# Proteins co-purifying with GFP-tagged mitoribosomal protein Mrp17 in baker's yeast, compared with GFP alone

Mrp17 (bS6m) is a small-subunit protein of the mitochondrial ribosome. It is made in the cytosol and must be imported into mitochondria. Yeast cells grown on lactate expressed either GFP-Mrp17 or GFP alone from a galactose-inducible promoter for 5 h. Native extracts were then purified on anti-GFP beads to find partners of the bait, including any copies that were not imported.

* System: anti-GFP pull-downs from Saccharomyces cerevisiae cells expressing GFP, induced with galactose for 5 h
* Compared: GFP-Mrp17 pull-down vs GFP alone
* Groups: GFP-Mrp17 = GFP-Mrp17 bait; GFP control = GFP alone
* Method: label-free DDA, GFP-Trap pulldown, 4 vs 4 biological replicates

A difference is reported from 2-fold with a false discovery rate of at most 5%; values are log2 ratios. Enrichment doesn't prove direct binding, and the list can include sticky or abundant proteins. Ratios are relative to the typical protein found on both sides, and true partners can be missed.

Of 1462 proteins tested, 98 were enriched.

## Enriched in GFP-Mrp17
* MRP17; +7.9, 4/4 agree, q=6e-05
* CDC48; +4.7, 4/4 agree, q=0.002
* SSA1; +3.4, 4/4 agree, q=0.02
* TIF6; +3.3, 4/4 agree, q=0.002
* RPL4B; +3.3, 4/4 agree, q=0.002
* PDA1; +2.9, 4/4 agree, q=0.02
* UTP18; +2.9, 4/4 agree, q=0.007
* DIP2; +2.9, 4/4 agree, q=0.02
* SSE1; +2.9, 4/4 agree, q=0.03
* PWP1; +2.9, 4/4 agree, q=0.02
* MSS116; +2.8, 4/4 agree, q=0.002
* UTP4; +2.8, 4/4 agree, q=0.02
* KIN4; +2.7, 4/4 agree, q=0.03
* SSA2; +2.7, 4/4 agree, q=0.02
* RPS31; +2.7, 4/4 agree, q=0.002
* UTP13; +2.6, 4/4 agree, q=0.005
* RPF2; +2.4, 4/4 agree, q=0.01
* LST8; +2.3, 4/4 agree, q=0.02
* RRP7; +2.2, 4/4 agree, q=0.008
* NOP4; +2.1, 4/4 agree, q=0.008
* SNU13; +2.1, 4/4 agree, q=0.03
* UTP21; +2.0, 4/4 agree, q=0.01
* RRS1; +1.9, 4/4 agree, q=0.03
* HHF1; +1.9, 4/4 agree, q=0.05
* LOA1; +1.8, 4/4 agree, q=0.04
* NUM1; +1.8, 4/4 agree, q=0.04
* AAC1; +1.8, 4/4 agree, q=0.02
* ERB1; +1.7, 4/4 agree, q=0.02
* NAM7; +1.7, 4/4 agree, q=0.03
* AIM36; +1.6, 4/4 agree, q=0.008
* SSD1; +1.6, 4/4 agree, q=0.02
* YMC1; +1.6, 4/4 agree, q=0.03
* DHR2; +1.6, 4/4 agree, q=0.03
* RPL27A/RPL27B; +1.6, 4/4 agree, q=0.03
* PET123; +1.6, 4/4 agree, q=0.02
* OCH1; +1.5, 4/4 agree, q=0.02
* MRPL10; +1.5, 4/4 agree, q=0.02
* ROD1; +1.5, 4/4 agree, q=0.05
* MPM1; +1.5, 4/4 agree, q=0.02
* UTP9; +1.5, 4/4 agree, q=0.02
* IMG2; +1.4, 4/4 agree, q=0.02
* RRP5; +1.4, 4/4 agree, q=0.03
* UTP15; +1.4, 4/4 agree, q=0.02
* RPN13; +1.4, 4/4 agree, q=0.03
* MRPL31; +1.4, 4/4 agree, q=0.02
* RIM2; +1.3, 4/4 agree, q=0.03
* UTP6; +1.3, 4/4 agree, q=0.05
* RML2; +1.3, 4/4 agree, q=0.02
* ODC1; +1.3, 4/4 agree, q=0.02
* XRN1; +1.3, 4/4 agree, q=0.02
* SFC1; +1.3, 4/4 agree, q=0.04
* NOP12; +1.2, 4/4 agree, q=0.02
* CKB2; +1.2, 4/4 agree, q=0.04
* RRP12; +1.2, 4/4 agree, q=0.03
* TDH3; +1.2, 4/4 agree, q=0.04
* RPL28; +1.1, 4/4 agree, q=0.04

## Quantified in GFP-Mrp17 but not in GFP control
* MGM101; 4/4 replicates
* RPP1A; 4/4 replicates
* COT1; 4/4 replicates
* SHP1; 4/4 replicates
* MKK1; 4/4 replicates
* RPS10A/RPS10B; 4/4 replicates
* RPL33B; 4/4 replicates
* RQT4; 4/4 replicates
* NPA3; 4/4 replicates
* PRI1; 4/4 replicates
* PDR3; 4/4 replicates
* VPS33; 4/4 replicates
* GRX7; 4/4 replicates
* YSC83; 4/4 replicates
* YPR011C; 4/4 replicates
* PWP2; 4/4 replicates
* PXR1; 4/4 replicates
* SSA4; 4/4 replicates
* QCR2; 4/4 replicates
* BPT1; 4/4 replicates
* MRX1; 4/4 replicates
* OMA1; 4/4 replicates
* RDH54; 4/4 replicates
* YET1; 4/4 replicates
* GTR2; 4/4 replicates
* MSS2; 4/4 replicates
* OM14; 4/4 replicates
* YNL115C; 4/4 replicates
* ENV10; 4/4 replicates
* FUN14; 4/4 replicates
* TOM40; 4/4 replicates
* AFG3; 4/4 replicates
* HSP42; 4/4 replicates
* ERG5; 4/4 replicates
* MRK1; 4/4 replicates
* YIL077C; 4/4 replicates
* CBP4; 4/4 replicates
* TAF11; 4/4 replicates
* ALG11; 4/4 replicates
* UBX2; 4/4 replicates
* MUB1; 4/4 replicates
* ZRC1; 4/4 replicates

Many of the enriched proteins belong to nucleolar ribosome assembly. They include U3 snoRNP and 90S pre-ribosome components such as UTP18, DIP2, UTP4, UTP13, UTP21, UTP15, RRP7 and SNU13, along with 60S biogenesis factors such as TIF6, RPF2, RRS1, NOP4 and ERB1. The Hsp70 chaperones SSA1 and SSA2, the Hsp110 SSE1 and CDC48 also co-purify, as expected for an overexpressed precursor held outside mitochondria. Because the bait was overexpressed, these associations may reflect a mislocalized pool rather than Mrp17's normal role on the mitochondrial ribosome.